Proteome of a fur ryhB double deletion mutant versus wild-type Escherichia coli K-12 MG1655 under aerobic growth

Escherichia coli K-12 MG1655 lacking both the iron regulator Fur and the small RNA RyhB was compared with wild type after growth in glucose MOPS minimal medium with sufficient iron under oxygen-containing gas. Fur represses iron uptake genes, and RyhB, normally repressed by Fur, down-regulates iron-containing proteins. Without Fur, iron uptake is derepressed, and without RyhB, iron-sparing is lost.

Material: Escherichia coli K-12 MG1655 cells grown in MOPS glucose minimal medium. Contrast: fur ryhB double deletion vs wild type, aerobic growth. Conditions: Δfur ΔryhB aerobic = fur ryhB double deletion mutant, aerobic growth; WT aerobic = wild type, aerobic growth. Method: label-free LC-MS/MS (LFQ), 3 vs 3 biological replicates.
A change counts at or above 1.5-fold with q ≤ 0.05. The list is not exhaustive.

Of 2556 proteins compared, 72 were higher and 10 lower in “Δfur ΔryhB aerobic” than in “WT aerobic”.

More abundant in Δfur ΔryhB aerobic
Iron(III) enterobactin esterase (fes): 1500×, 3/3 agree, q=1e-06
Ferrienterobactin receptor (fepA): 440×, 3/3 agree, q=1e-05
Fe(3+) dicitrate transport protein FecA (fecA): 320×, 3/3 agree, q=0.02
Ribonucleoside-diphosphate reductase (nrdE): 200×, 3/3 agree, q=1e-05
Uncharacterized protein YdiE (ydiE): 150×, 3/3 agree, q=7e-05
Ferric citrate uptake sigma factor regulator FecR (fecR): 120×, 3/3 agree, q=0.0001
Catecholate siderophore receptor Fiu (fiu): 100×, 3/3 agree, q=7e-05
TonB-dependent receptor plug domain-containing protein (yddB): 97×, 3/3 agree, q=7e-05
Isochorismate synthase EntC (entC): 90×, 3/3 agree, q=3e-07
Proofreading thioesterase EntH (entH): 73×, 3/3 agree, q=2e-05
Colicin I receptor (cirA): 66×, 3/3 agree, q=0.0004
2,3-dihydro-2,3-dihydroxybenzoate dehydrogenase (entA): 61×, 3/3 agree, q=4e-08
Enterobactin synthase component F (entF): 59×, 3/3 agree, q=1e-07
Enterobactin synthase component E (entE): 59×, 3/3 agree, q=3e-07
Enterobactin biosynthesis protein YbdZ (ybdZ): 57×, 3/3 agree, q=7e-05
PKHD-type hydroxylase YbiX (ybiX): 48×, 3/3 agree, q=4e-06
Glutaredoxin-like protein NrdH (nrdH): 47×, 3/3 agree, q=0.01
Enterobactin synthase component B (entB): 39×, 3/3 agree, q=4e-08
Ferric enterobactin transport ATP-binding protein FepC (fepC): 36×, 3/3 agree, q=0.0004
Cysteine desulfuration protein SufE (sufE): 34×, 3/3 agree, q=0.0002
GTP 3',8-cyclase (moaA): 27×, 3/3 agree, q=0.004
Ferric enterobactin-binding periplasmic protein FepB (fepB): 18×, 3/3 agree, q=2e-05
Probable zinc protease pqqL (pqqL): 12×, 3/3 agree, q=0.002
Iron-sulfur cluster assembly protein SufB (sufB): 10×, 3/3 agree, q=4e-06
Iron-sulfur cluster assembly protein SufD (sufD): 9.5×, 3/3 agree, q=2e-06
Biopolymer transport protein ExbD (exbD): 8.5×, 3/3 agree, q=0.0005
Protein TonB (tonB): 7.3×, 3/3 agree, q=6e-05
Probable ATP-dependent transporter SufC (sufC): 7.2×, 3/3 agree, q=7e-07
Cysteine desulfurase (sufS): 7.2×, 3/3 agree, q=2e-06
Deferrochelatase (efeB): 6.3×, 3/3 agree, q=0.0009
Biopolymer transport protein ExbB (exbB): 5.4×, 3/3 agree, q=0.0006
Ribonucleoside-diphosphate reductase 2 subunit beta (nrdF): 5.3×, 3/3 agree, q=0.006
Iron uptake system component EfeO (efeO): 4.5×, 3/3 agree, q=1e-05
NADPH-dependent ferric-chelate reductase (yqjH): 4.5×, 3/3 agree, q=0.02
N-acetylmuramic acid 6-phosphate etherase (murQ): 4.4×, 3/3 agree, q=0.03
Cytochrome bo(3) ubiquinol oxidase subunit 1 (cyoB): 3.9×, 3/3 agree, q=0.0005
Cyclic pyranopterin monophosphate synthase (moaC): 3.2×, 3/3 agree, q=9e-06
Uncharacterized protein YncE (yncE): 3.2×, 3/3 agree, q=3e-05
P-type Zn(2+) transporter (zntA): 3.1×, 3/3 agree, q=0.0006
Molybdopterin synthase sulfur carrier subunit (moaD): 3×, 3/3 agree, q=0.02
2-methylisocitrate lyase (prpB): 2.9×, 3/3 agree, q=0.001
Iron(3+)-hydroxamate import ATP-binding protein FhuC (fhuC): 2.9×, 3/3 agree, q=0.001
Fe(2+) transporter FeoB (feoB): 2.9×, 3/3 agree, q=0.0009
Probable malate:quinone oxidoreductase (mqo): 2.8×, 3/3 agree, q=0.0008
Periplasmic chaperone Spy (spy): 2.8×, 3/3 agree, q=0.002
3-hydroxy-5-phosphonooxypentane-2,4-dione thiolase (lsrF): 2.8×, 3/3 agree, q=0.007
Iron(3+)-hydroxamate-binding protein FhuD (fhuD): 2.7×, 3/3 agree, q=0.03
ABC transporter ATP-binding/permease protein YojI (yojI): 2.7×, 3/3 agree, q=0.002
Molybdopterin synthase catalytic subunit (moaE): 2.7×, 3/3 agree, q=0.002
2,3-bisphosphoglycerate-dependent phosphoglycerate mutase (gpmA): 2.6×, 3/3 agree, q=0.0004
Fructose-bisphosphate aldolase class 1 (fbaB): 2.5×, 3/3 agree, q=0.03
Molybdenum cofactor biosynthesis protein B (moaB): 2.5×, 3/3 agree, q=0.0009
Putative sulfur carrier protein TsuB (tsuB): 2.4×, 3/3 agree, q=0.03
Superoxide dismutase [Mn] (sodA): 2.4×, 3/3 agree, q=0.006
Bacterioferritin (bfr): 2.3×, 3/3 agree, q=0.005
Multidrug resistance protein MdtB (mdtB): 2.3×, 3/3 agree, q=0.03
Enterotoxin (c1174): 2.2×, 3/3 agree, q=0.04
Uncharacterized protein YebG (yebG): 2.2×, 3/3 agree, q=0.003
DNA damage-inducible protein I (dinI): 2.1×, 3/3 agree, q=0.003
Pyruvate-flavodoxin oxidoreductase (ydbK): 2.1×, 3/3 agree, q=0.0009
Thiosulfate transporter TsuA (tsuA): 2×, 3/3 agree, q=0.02
Transcriptional regulator YqjI (yqjI): 2×, 3/3 agree, q=0.002
Multidrug resistance protein MdtA (mdtA): 1.9×, 3/3 agree, q=0.007
Fumarate hydratase class II (fumC): 1.8×, 3/3 agree, q=0.0006
Phospho-2-dehydro-3-deoxyheptonate aldolase, Tyr-sensitive (aroF): 1.7×, 3/3 agree, q=0.0005
Multicopper oxidase CueO (yacK): 1.6×, 3/3 agree, q=0.01
Hydroxycarboxylate dehydrogenase A (hcxA): 1.6×, 3/3 agree, q=0.03
Cystathionine gamma-synthase (metB): 1.6×, 3/3 agree, q=0.003
4-hydroxy-tetrahydrodipicolinate reductase (dapB): 1.5×, 3/3 agree, q=0.01
NADP-specific glutamate dehydrogenase (gdhA): 1.5×, 3/3 agree, q=0.0002

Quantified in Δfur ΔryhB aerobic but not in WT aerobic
Hypothetical ABC transporter ATP-binding protein ynjD (ynjD): 3/3 replicates
Biodegradative arginine decarboxylase (adiA): 3/3 replicates

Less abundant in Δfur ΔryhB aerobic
Ferric uptake regulation protein (fur): 14000×, 2/2 agree, q=0.0003
DNA protection during starvation protein (dps): 3.3×, 3/3 agree, q=0.0003
Respiratory nitrate reductase 1 alpha chain (narG): 2.9×, 3/3 agree, q=0.04
Respiratory nitrate reductase 2 beta chain (narY): 2.2×, 3/3 agree, q=0.005
Antigen 43 (c3655): 2.1×, 3/3 agree, q=0.002
Periplasmic nitrate reductase (napA): 1.9×, 3/3 agree, q=0.03
Putative selenoprotein YdfZ (ydfZ): 1.7×, 3/3 agree, q=0.04
Multidrug resistance protein MdtE (mdtE): 1.6×, 3/3 agree, q=0.03
Glutaminase 1 (glsA1): 1.5×, 3/3 agree, q=0.006

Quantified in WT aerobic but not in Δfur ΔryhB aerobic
Uncharacterized HTH-type transcriptional regulator YtfH (ytfH): 3/3 replicates

Enterobactin synthesis and transport, ferric citrate uptake and the TonB system rise strongly. So do the Suf iron–sulfur cluster assembly proteins SufB, SufC, SufD, SufS and SufE. Apart from Fur itself, fewer proteins fall than rise; Dps and nitrate reductase NarG are among them.